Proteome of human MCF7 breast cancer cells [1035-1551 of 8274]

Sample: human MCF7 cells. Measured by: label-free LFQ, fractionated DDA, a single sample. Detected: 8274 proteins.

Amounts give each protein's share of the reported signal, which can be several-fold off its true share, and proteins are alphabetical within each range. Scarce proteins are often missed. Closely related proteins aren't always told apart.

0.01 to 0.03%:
symbol	description
A8KAL2	Golgin subfamily A member 5
ABHD11	sn-1-specific diacylglycerol lipase ABHD11
ACACA	Acetyl-CoA carboxylase 1
ACAD9	Complex I assembly factor ACAD9, mitochondrial
ACOT7	Cytosolic acyl coenzyme A thioester hydrolase
ACP1	Low molecular weight phosphotyrosine protein phosphatase
ACSF2	Medium-chain acyl-CoA ligase ACSF2, mitochondrial
ACSL3	Fatty acid CoA ligase Acsl3
ACTL6A	Actin-like protein 6A
ACTR1A	Alpha-centractin
ADNP	Activity-dependent neuroprotector homeobox protein
ADSL	Adenylosuccinate lyase
ADSS2	Adenylosuccinate synthetase isozyme 2
AFG3L2	Mitochondrial inner membrane m-AAA protease component AFG3L2
AGK	Acylglycerol kinase, mitochondrial
AHCYL1	S-adenosylhomocysteine hydrolase-like protein 1
AK1	Adenylate kinase isoenzyme 1
AK3	GTP:AMP phosphotransferase AK3, mitochondrial
AK4	Adenylate kinase 4, mitochondrial
AKAP9	A-kinase anchor protein 9
AKR1A1	Aldo-keto reductase family 1 member A1
ALDH3A2	Aldehyde dehydrogenase family 3 member A2
ALDH6A1	Methylmalonate-semialdehyde/malonate-semialdehyde dehydrogenase [acylating], mitochondrial
ALDH9A1	4-trimethylaminobutyraldehyde dehydrogenase
AP1M1	AP-1 complex subunit mu-1
AP1M2	AP-1 complex subunit mu-2
AP2B1	AP-2 complex subunit beta
AP3B1	AP-3 complex subunit beta-1
AP3D1	AP-3 complex subunit delta-1
APEH	Acylamino-acid-releasing enzyme
ARL8B	ADP-ribosylation factor-like protein 8B
ARPC3	Actin-related protein 2/3 complex subunit 3
ARPC4	Actin-related protein 2/3 complex subunit 4
ARPC5	Actin-related protein 2/3 complex subunit 5
ARPC5L	Actin-related protein 2/3 complex subunit 5-like protein
ARPP19	cAMP-regulated phosphoprotein 19
ATAD2	ATPase family AAA domain-containing protein 2
ATAD3A	ATPase family AAA domain-containing protein 3A
ATP5F1D	ATP synthase F(1) complex subunit delta, mitochondrial
ATP5MG	ATP synthase F(0) complex subunit g, mitochondrial
ATP6V1B2	V-type proton ATPase subunit B, brain isoform
ATXN10	Ataxin-10
B3KT21	BH3-interacting domain death agonist
BAX	Apoptosis regulator BAX
BCAS2	Pre-mRNA-splicing factor SPF27
BLVRA	Biliverdin reductase A
BMS1	Ribosome biogenesis protein BMS1 homolog
BRD4	Bromodomain-containing protein 4
BRK1	Protein BRICK1
BTF3L4	Transcription factor BTF3 homolog 4
CAPNS1	Calpain small subunit 1
CARHSP1	Calcium-regulated heat-stable protein 1
CBX1	Chromobox protein homolog 1
CCAR1	Cell division cycle and apoptosis regulator protein 1
CCDC124	Coiled-coil domain-containing protein 124
CCDC86	Coiled-coil domain-containing protein 86
CD59	CD59 glycoprotein
CDC42BPB	Serine/threonine-protein kinase MRCK beta
CDV3	Protein CDV3 homolog
CEBPZ	CCAAT/enhancer-binding protein zeta
CGN	Cingulin
CHERP	Calcium homeostasis endoplasmic reticulum protein
CHLSN	Protein cholesin
CHMP4B	Charged multivesicular body protein 4b
CHORDC1	Cysteine and histidine-rich domain-containing protein 1
CIRBP	Cold-inducible RNA-binding protein
CISD2	CDGSH iron-sulfur domain-containing protein 2
CLIC3	Chloride intracellular channel protein 3
CLIP1	CAP-Gly domain-containing linker protein 1
CLNS1A	Methylosome subunit pICln
CLPP	ATP-dependent Clp protease proteolytic subunit, mitochondrial
CLPX	ATP-dependent clpX-like chaperone, mitochondrial
CLTA	Clathrin light chain A
CMPK1	UMP-CMP kinase
CNOT1	CCR4-NOT transcription complex subunit 1
CNPY2	Canopy FGF signaling regulator 2
COLGALT1	Procollagen galactosyltransferase 1
COPG2	Coatomer subunit gamma-2
COPS2	COP9 signalosome complex subunit 2
COPS3	COP9 signalosome complex subunit 3
COPS4	COP9 signalosome complex subunit 4
CORO1C	Coronin-1C
CORO7	Coronin-7
COTL1	Coactosin-like protein
COX6B1	Cytochrome c oxidase subunit 6B1
CPNE1	Copine-1
CPSF1	Cleavage and polyadenylation specificity factor subunit 1
CPSF6	Cleavage and polyadenylation specificity factor subunit 6
CPSF7	Cleavage and polyadenylation specificity factor subunit 7
CRKL	Crk-like protein
CRYZ	Quinone oxidoreductase
CSK	Tyrosine-protein kinase CSK
CSNK1A1/CSNK1A1L	Casein kinase I isoform alpha
CSNK2B	Casein kinase II subunit beta
CTBP1	C-terminal-binding protein 1
CTSA	Lysosomal protective protein
CUL2	Cullin-2
CUL3	Cullin-3
CUL4B	Cullin-4B
CUX1	Homeobox protein cut-like 1
CYB5A	Cytochrome b5
CYCS	Cytochrome c
CYRIB	CYFIP-related Rac1 interactor B
DAD1	Dolichyl-diphosphooligosaccharide--protein glycosyltransferase subunit DAD1
DBN1	Drebrin
DBNL	Drebrin-like protein
DCXR	L-xylulose reductase
DDX23	Probable ATP-dependent RNA helicase DDX23
DDX27	Probable ATP-dependent RNA helicase DDX27
DDX39A	ATP-dependent RNA helicase DDX39A
DDX42	ATP-dependent RNA helicase DDX42
DDX54	ATP-dependent RNA helicase DDX54
DDX56	Probable ATP-dependent RNA helicase DDX56
DENR	Density-regulated protein
DFFA	DNA fragmentation factor subunit alpha
DHCR24	Delta(24)-sterol reductase
DHX30	ATP-dependent RNA helicase DHX30
DHX38	Pre-mRNA-splicing factor ATP-dependent RNA helicase PRP16
DKFZp686P17171	Uncharacterized protein DKFZp686P17171
DLAT	Dihydrolipoyllysine-residue acetyltransferase component of pyruvate dehydrogenase complex, mitochondrial
DLG1	Disks large homolog 1
DNAJA3	DnaJ homolog subfamily A member 3, mitochondrial
DNAJC13	DnaJ homolog subfamily C member 13
DNAJC7	DnaJ homolog subfamily C member 7
DNAJC8	DnaJ homolog subfamily C member 8
DNAJC9	DnaJ homolog subfamily C member 9
DNM1L	Dynamin-1-like protein
DNPH1	5-hydroxymethyl-dUMP N-hydrolase
DOP1B	Protein DOP1B
DRG1	Developmentally-regulated GTP-binding protein 1
DSG2	Desmoglein-2
DYNC1I2	Cytoplasmic dynein 1 intermediate chain 2
DYNC1LI1	Cytoplasmic dynein 1 light intermediate chain 1
ECI1	Enoyl-CoA delta isomerase 1, mitochondrial
EDF1	Endothelial differentiation-related factor 1
EEA1	Early endosome antigen 1
EFHD2	EF-hand domain-containing protein D2
EIF1	Eukaryotic translation initiation factor 1
EIF2AK2	Interferon-induced, double-stranded RNA-activated protein kinase
EIF3K	Eukaryotic translation initiation factor 3 subunit K
ELP1	Elongator complex protein 1
EMC1	ER membrane protein complex subunit 1
EML2	Echinoderm microtubule-associated protein-like 2
EML4	Echinoderm microtubule-associated protein-like 4
EPCAM	Epithelial cell adhesion molecule
EPS15L1	Epidermal growth factor receptor substrate 15-like 1
EPS8L2	Epidermal growth factor receptor kinase substrate 8-like protein 2
ERGIC1	Endoplasmic reticulum-Golgi intermediate compartment protein 1
ERLIN2	Erlin-2
ERMP1	Endoplasmic reticulum metallopeptidase 1
EVPL	Envoplakin
EWSR1	RNA-binding protein EWS
EXOSC10	Exosome complex component 10
FAHD1	Oxaloacetate tautomerase FAHD1, mitochondrial
FAM136A	Protein FAM136A
FAM162A	Protein FAM162A
FAM83H	Protein FAM83H
FAM98B	Protein FAM98B
FHOD1	FH1/FH2 domain-containing protein 1
FKBP2	Peptidyl-prolyl cis-trans isomerase FKBP2
FKBP5	Peptidyl-prolyl cis-trans isomerase FKBP5
FLII	Protein flightless-1 homolog
FLOT1	Flotillin-1
FLOT2	Flotillin-2
FSCN1	Fascin
GAA	Lysosomal alpha-glucosidase
GBF1	Golgi-specific brefeldin A-resistance guanine nucleotide exchange factor 1
GCSH	Glycine cleavage system H protein, mitochondrial
GDI1	Rab GDP dissociation inhibitor alpha
GFUS	GDP-L-fucose synthase
GGCT	Gamma-glutamylcyclotransferase
GIGYF2	GRB10-interacting GYF protein 2
GIPC1	PDZ domain-containing protein GIPC1
GLS	Glutaminase kidney isoform, mitochondrial
GNL1	Guanine nucleotide-binding protein-like 1
GNL3	Guanine nucleotide-binding protein-like 3
GOLGA2	Golgin subfamily A member 2
GORASP2	Golgi reassembly-stacking protein 2
GRHPR	Glyoxylate reductase/hydroxypyruvate reductase
GRPEL1	GrpE protein homolog 1, mitochondrial
GSTK1	Glutathione S-transferase kappa 1
GSTZ1	Maleylacetoacetate isomerase
GTF3C1	General transcription factor 3C polypeptide 1
GYG1	Glycogenin-1
H1-3	Histone H1.3
HADH	Hydroxyacyl-coenzyme A dehydrogenase, mitochondrial
HBS1L	HBS1-like protein
HDAC2	Histone deacetylase 2
HEATR6	HEAT repeat-containing protein 6
HEBP2	Heme-binding protein 2
HEXA	Beta-hexosaminidase subunit alpha
HIP1R	Huntingtin-interacting protein 1-related protein
HK2	Hexokinase-2
HMBS	Porphobilinogen deaminase
HMGCS1	Hydroxymethylglutaryl-CoA synthase, cytoplasmic
HNRNPDL	Heterogeneous nuclear ribonucleoprotein D-like
HNRNPH2	Heterogeneous nuclear ribonucleoprotein H2
HNRNPUL1	Heterogeneous nuclear ribonucleoprotein U-like protein 1
HPCAL1	Hippocalcin-like protein 1
IDE	Insulin-degrading enzyme
IDH3B	Isocitrate dehydrogenase [NAD] subunit beta, mitochondrial
IGF2R	Cation-independent mannose-6-phosphate receptor
IGLON5	IgLON family member 5
ITGA2	Integrin alpha-2
ITPR3	Inositol 1,4,5-trisphosphate-gated calcium channel ITPR3
KDM1A	Lysine-specific histone demethylase 1A
KIF4A	Chromosome-associated kinesin KIF4A
KMT2C	Histone-lysine N-methyltransferase 2C
KPNA4	Importin subunit alpha-3
LIMA1	LIM domain and actin-binding protein 1
LPCAT1	Lysophosphatidylcholine acyltransferase 1
LPP	Lipoma-preferred partner
LRPAP1	Alpha-2-macroglobulin receptor-associated protein
LRRC47	Leucine-rich repeat-containing protein 47
LSG1	Large subunit GTPase 1 homolog
LYAR	Cell growth-regulating nucleolar protein
M6PR	Cation-dependent mannose-6-phosphate receptor
MACROH2A2	Core histone macro-H2A.2
MAGED2	Melanoma-associated antigen D2
MAGOH	Protein mago nashi homolog
MANF	Mesencephalic astrocyte-derived neurotrophic factor
MAP2K2	Dual specificity mitogen-activated protein kinase kinase 2
MAPK3	Mitogen-activated protein kinase 3
MARCKSL1	MARCKS-related protein
MAT2B	Methionine adenosyltransferase 2 subunit beta
MCTS1	Malignant T-cell-amplified sequence 1
MDC1	Mediator of DNA damage checkpoint protein 1
MDN1	Midasin
MESD	LRP chaperone MESD
METAP1	Methionine aminopeptidase 1
METAP2	Methionine aminopeptidase 2
MEX3D	RNA-binding protein MEX3D
MRE11	Double-strand break repair protein MRE11
MRPL13	Large ribosomal subunit protein uL13m
MRPL37	Large ribosomal subunit protein mL37
MRPS22	Small ribosomal subunit protein mS22
MRPS9	Small ribosomal subunit protein uS9m
MSH2	DNA mismatch repair protein Msh2
MTPN	Myotrophin
MYO1B	Unconventional myosin-Ib
NAA50	N-alpha-acetyltransferase 50
NAP1L4	Nucleosome assembly protein 1-like 4
NAPA	Alpha-soluble NSF attachment protein
NAXE	NAD(P)H-hydrate epimerase
NCAPD2	Condensin complex subunit 1
NCAPH	Condensin complex subunit 2
NCKAP1	Nck-associated protein 1
NDRG1	Protein NDRG1
NDUFA10	NADH dehydrogenase [ubiquinone] 1 alpha subcomplex subunit 10, mitochondrial
NDUFA4	Cytochrome c oxidase subunit NDUFA4
NDUFA8	NADH dehydrogenase [ubiquinone] 1 alpha subcomplex subunit 8
NDUFA9	NADH dehydrogenase [ubiquinone] 1 alpha subcomplex subunit 9, mitochondrial
NDUFAB1	Acyl carrier protein, mitochondrial
NDUFAF2	NADH dehydrogenase [ubiquinone] 1 alpha subcomplex assembly factor 2
NDUFS3	NADH dehydrogenase [ubiquinone] iron-sulfur protein 3, mitochondrial
NDUFV1	NADH dehydrogenase [ubiquinone] flavoprotein 1, mitochondrial
NEDD8-MDP1	Magnesium-dependent phosphatase 1
NES	Nestin
NHERF2	Na(+)/H(+) exchange regulatory cofactor NHE-RF2
NIT2	Omega-amidase NIT2
NKRF	NF-kappa-B-repressing factor
NLN	Neurolysin, mitochondrial
NMD3	60S ribosomal export protein NMD3
NNT	NAD(P) transhydrogenase, mitochondrial
NPEPL1	Probable aminopeptidase NPEPL1
NPLOC4	Nuclear protein localization protein 4 homolog
NPM3	Nucleoplasmin-3
NRDC	Nardilysin
NSDHL	Sterol-4-alpha-carboxylate 3-dehydrogenase, decarboxylating
NT5C2	Cytosolic purine 5'-nucleotidase
NT5DC1	5'-nucleotidase domain-containing protein 1
NUCB1	Nucleobindin-1
NUP133	Nuclear pore complex protein Nup133
NUP153	Nuclear pore complex protein Nup153
NUP214	Nuclear pore complex protein Nup214
NUP50	Nuclear pore complex protein Nup50
OGFR	OGFR protein
OGT	UDP-N-acetylglucosamine--peptide N-acetylglucosaminyltransferase 110 kDa subunit
OS9	Protein OS-9
PACSIN3	Protein kinase C and casein kinase substrate in neurons protein 3
PAIP1	Polyadenylate-binding protein-interacting protein 1
PAK4	Serine/threonine-protein kinase PAK 4
PAPSS1	Bifunctional 3'-phosphoadenosine 5'-phosphosulfate synthase 1
PCBD1	Pterin-4-alpha-carbinolamine dehydratase
PDCD10	Programmed cell death protein 10
PDCD5	Programmed cell death protein 5
PDHB	Pyruvate dehydrogenase E1 component subunit beta, mitochondrial
PDIA5	Protein disulfide-isomerase A5
PDLIM5	
PDLIM7	PDZ and LIM domain protein 7
PDS5A	Sister chromatid cohesion protein PDS5 homolog A
PDS5B	Sister chromatid cohesion protein PDS5 homolog B
PDXK	Pyridoxal kinase
PELP1	Proline-, glutamic acid- and leucine-rich protein 1
PEPD	Xaa-Pro dipeptidase
PES1	Pescadillo homolog
PFDN2	Prefoldin subunit 2
PFDN4	Prefoldin subunit 4
PFDN5	Prefoldin subunit 5
PFDN6	Prefoldin subunit 6
PFN2	Profilin
PGLS	6-phosphogluconolactonase
PGM2	Phosphopentomutase
PGM3	Phosphoacetylglucosamine mutase
PGP	Glycerol-3-phosphate phosphatase
PGRMC2	Membrane-associated progesterone receptor component 2
PHF5A	PHD finger-like domain-containing protein 5A
PLAA	Phospholipase A-2-activating protein
PLCB3	1-phosphatidylinositol 4,5-bisphosphate phosphodiesterase beta-3
PLP2	Proteolipid protein 2
PLRG1	Pleiotropic regulator 1
PLS1	Plastin-1
PMM2	Phosphomannomutase 2
PNPO	Pyridoxine-5'-phosphate oxidase
PNPT1	Polyribonucleotide nucleotidyltransferase 1, mitochondrial
POLR2A	DNA-directed RNA polymerase II subunit RPB1
POLR2B	DNA-directed RNA polymerase II subunit RPB2
POLR2H	DNA-directed RNA polymerases I, II, and III subunit RPABC3
PON2	Serum paraoxonase/arylesterase 2
POP1	Ribonucleases P/MRP protein subunit POP1
PPIL1	Peptidyl-prolyl cis-trans isomerase-like 1
PPME1	Protein phosphatase methylesterase 1
PPP1CB	Serine/threonine-protein phosphatase PP1-beta catalytic subunit
PPP1R12A	Protein phosphatase 1 regulatory subunit 12A
PPP1R13L	RelA-associated inhibitor
PPP1R7	Protein phosphatase 1 regulatory subunit 7
PPP2R2A	Serine/threonine-protein phosphatase 2A 55 kDa regulatory subunit B alpha isoform
PPP5C	Serine/threonine-protein phosphatase 5
PREP	Prolyl endopeptidase
PREX1	Phosphatidylinositol 3,4,5-trisphosphate-dependent Rac exchanger 1 protein
PRKAR1A	cAMP-dependent protein kinase type I-alpha regulatory subunit
PRKAR2A	cAMP-dependent protein kinase type II-alpha regulatory subunit
PRKCD	Protein kinase C delta type
PRPF3	U4/U6 small nuclear ribonucleoprotein Prp3
PRPF40A	Pre-mRNA-processing factor 40 homolog A
PRPS1	Ribose-phosphate pyrophosphokinase 1
PRPSAP2	Phosphoribosyl pyrophosphate synthase-associated protein 2
PSAP	Prosaposin
PSIP1	PC4 and SFRS1-interacting protein
PSMA2	Proteasome subunit alpha type-2
PSMB3	Proteasome subunit beta type-3
PSMB4	Proteasome subunit beta type-4
PSMD10	26S proteasome non-ATPase regulatory subunit 10
PSMD8	26S proteasome non-ATPase regulatory subunit 8
PSMD9	26S proteasome non-ATPase regulatory subunit 9
PSME3	Proteasome activator complex subunit 3
PTGFRN	Prostaglandin F2 receptor negative regulator
PTPN1	Tyrosine-protein phosphatase non-receptor type 1
PTPN11	Tyrosine-protein phosphatase non-receptor type 11
PUM3	Pumilio homolog 3
PUS7	Pseudouridylate synthase 7 homolog
PXN	Paxillin
PYCR3	Pyrroline-5-carboxylate reductase 3
QPRT	Nicotinate-nucleotide pyrophosphorylase [carboxylating]
RAB10	Ras-related protein Rab-10
RAB18	Ras-related protein Rab-18
RAB1A	Ras-related protein Rab-1A
RAB21	Ras-related protein Rab-21
RAB2A	Ras-related protein Rab-2A
RAB5C	Ras-related protein Rab-5C
RAD50	DNA repair protein RAD50
RAE1	mRNA export factor RAE1
RAVER1	Ribonucleoprotein PTB-binding 1
RBM10	RNA-binding protein 10
RBM28	RNA-binding protein 28
RCN2	Reticulocalbin-2
RECQL	ATP-dependent DNA helicase Q1
RNF114	E3 ubiquitin-protein ligase RNF114
RNF213	E3 ubiquitin-protein ligase RNF213
RO60	RNA-binding protein RO60
RPA1	Replication protein A 70 kDa DNA-binding subunit
RPL36AL	Ribosomal protein eL42-like
RPL37A	Large ribosomal subunit protein eL43
RPL38	Large ribosomal subunit protein eL38
RPS15	Small ribosomal subunit protein uS19
RPS24	Small ribosomal subunit protein eS24
RPS27L	Ribosomal protein eS27-like
RPS29	Small ribosomal subunit protein uS14
RPS6KA3	Ribosomal protein S6 kinase alpha-3
RPS6KB1	Ribosomal protein S6 kinase beta-1
RRP1	Ribosomal RNA processing protein 1 homolog A
RTN3	Reticulon-3
S100A14	Protein S100-A14
S100P	Protein S100-P
SAMM50	Sorting and assembly machinery component 50 homolog
SAR1A	Small COPII coat GTPase SAR1A
SBDS	Ribosome maturation protein SBDS
SCAMP3	Secretory carrier-associated membrane protein 3
SCFD1	Sec1 family domain-containing protein 1
SCYL1	N-terminal kinase-like protein
SEC23A	Protein transport protein Sec23A
SEC23B	Protein transport protein Sec23B
SEC23IP	SEC23-interacting protein
SEC24C	Protein transport protein Sec24C
SEC61B	Protein transport protein Sec61 subunit beta
SEC63	Translocation protein SEC63 homolog
SEL1L	Protein sel-1 homolog 1
SEPTIN8	Septin-8
SERPINB1	Leukocyte elastase inhibitor
SF1	Splicing factor 1
SF3A2	Splicing factor 3A subunit 2
SF3B6	Splicing factor 3B subunit 6
SGTA	Small glutamine-rich tetratricopeptide repeat-containing protein alpha
SH3BGRL	Adapter SH3BGRL
SH3GL1	Endophilin-A2
SH3GLB2	Endophilin-B2
SHMT1	Serine hydroxymethyltransferase, cytosolic
SHTN1	Shootin-1
SLC1A5	Neutral amino acid transporter B(0)
SLC2A1	Solute carrier family 2, facilitated glucose transporter member 1
SLK	STE20-like serine/threonine-protein kinase
SLTM	SAFB-like transcription modulator
SMARCA4	SWI/SNF-related matrix-associated actin-dependent regulator of chromatin subfamily A member 4
SMARCC1	SWI/SNF complex subunit SMARCC1
SNRNP40	U5 small nuclear ribonucleoprotein 40 kDa protein
SNRPC	U1 small nuclear ribonucleoprotein C
SNRPD1	Small nuclear ribonucleoprotein Sm D1
SNX12	Sorting nexin-12
SNX2	Sorting nexin-2
SNX5	Sorting nexin-5
SNX6	Sorting nexin-6
SPAG9	C-Jun-amino-terminal kinase-interacting protein 4
SPR	Sepiapterin reductase
SPTLC1	Serine palmitoyltransferase 1
SQLE	Squalene monooxygenase
SRP68	Signal recognition particle subunit SRP68
SRP72	Signal recognition particle subunit SRP72
SRSF10	Serine/arginine-rich splicing factor 10
SSR4	Translocon-associated protein subunit delta
STAT3	Signal transducer and activator of transcription 3
STAU1	Double-stranded RNA-binding protein Staufen homolog 1
STK26	Serine/threonine-protein kinase 26
SUMO2	Small ubiquitin-related modifier 2
SUPT5H	Transcription elongation factor SPT5
SUPT6H	Transcription elongation factor SPT6
SYAP1	Synapse-associated protein 1
SYPL1	Synaptophysin like 1
SYTL2	Synaptotagmin-like protein 2
TACSTD2	Tumor-associated calcium signal transducer 2
TARDBP	TAR DNA-binding protein 43
TATDN1	Deoxyribonuclease TATDN1
TBCD	Tubulin-specific chaperone D
TBL2	Transducin beta-like protein 2
TBL3	Transducin beta-like protein 3
TBRG4	FAST kinase domain-containing protein 4
TFG	Protein TFG
THOC3	THO complex subunit 3
THOP1	Thimet oligopeptidase
TIMM13	Mitochondrial import inner membrane translocase subunit Tim13
TIMM44	Mitochondrial import inner membrane translocase subunit TIM44
TM9SF1	Transmembrane 9 superfamily member 1
TM9SF3	Transmembrane 9 superfamily member 3
TM9SF4	Transmembrane 9 superfamily member 4
TMEM205	Transmembrane protein 205
TMOD3	Tropomodulin-3
TNPO3	Transportin-3
TOMM40	Mitochondrial import receptor subunit TOM40 homolog
TOP2B	DNA topoisomerase 2-beta
TOR1AIP1	Torsin-1A-interacting protein 1
TP53BP1	TP53-binding protein 1
TPD52L1	Tumor protein D53
TPP2	Tripeptidyl-peptidase 2
TRIP11	Thyroid receptor-interacting protein 11
TRIR	Telomerase RNA component interacting RNase
TRMT112	Multifunctional methyltransferase subunit TRM112-like protein
TRPS1	Zinc finger transcription factor Trps1
TSFM	Elongation factor Ts, mitochondrial
TSPO	Translocator protein
TSR1	Pre-rRNA-processing protein TSR1 homolog
TSTD1	Thiosulfate:glutathione sulfurtransferase
TTC1	Tetratricopeptide repeat protein 1
TUBA1C	Tubulin alpha-1C chain
TUBB2B	Tubulin beta-2B chain
TUBB6	Tubulin beta-6 chain
TUBG1	Tubulin gamma-1 chain
TWF1	Twinfilin-1
TXLNA	Alpha-taxilin
U2AF1	Splicing factor U2AF 35 kDa subunit
U2SURP	U2 snRNP-associated SURP motif-containing protein
UBE2C	Ubiquitin-conjugating enzyme E2 C
UBE2O	(E3-independent) E2 ubiquitin-conjugating enzyme
UBE2Z	Ubiquitin-conjugating enzyme E2 Z
UBFD1	Ubiquitin domain-containing protein UBFD1
UBQLN1	Ubiquilin-1
UBQLN4	Ubiquilin-4
UBR5	E3 ubiquitin-protein ligase UBR5
UBTF	Nucleolar transcription factor 1
UBXN1	UBX domain-containing protein 1
UCHL3	Ubiquitin carboxyl-terminal hydrolase isozyme L3
UFL1	E3 UFM1-protein ligase 1
UNC45A	Protein unc-45 homolog A
UQCRQ	Cytochrome b-c1 complex subunit 8
USP15	Ubiquitin carboxyl-terminal hydrolase 15
USP32	Ubiquitin carboxyl-terminal hydrolase 32
USP39	Ubiquitin carboxyl-terminal hydrolase 39
UTP14A	U3 small nucleolar RNA-associated protein 14 homolog A
UTP20	Small subunit processome component 20 homolog
VAMP8	Vesicle-associated membrane protein 8
VASP	Vasodilator-stimulated phosphoprotein
VBP1	Prefoldin subunit 3
VDAC3	Non-selective voltage-gated ion channel VDAC3
VPS26A	Vacuolar protein sorting-associated protein 26A
VPS29	Vacuolar protein sorting-associated protein 29
VPS45	Vacuolar protein sorting-associated protein 45
VTA1	Vacuolar protein sorting-associated protein VTA1 homolog
WDHD1	WD repeat and HMG-box DNA-binding protein 1
WDR12	Ribosome biogenesis protein WDR12
WDR18	WD repeat-containing protein 18
WDR43	WD repeat-containing protein 43
WDR77	Methylosome protein WDR77
YKT6	Synaptobrevin homolog YKT6
YLPM1	YLP motif-containing protein 1
YY1	Transcriptional repressor protein YY1
ZC3H14	Zinc finger CCCH domain-containing protein 14
ZC3H18	Zinc finger CCCH domain-containing protein 18
ZNF207	BUB3-interacting and GLEBS motif-containing protein ZNF207
ZNRD2	Protein ZNRD2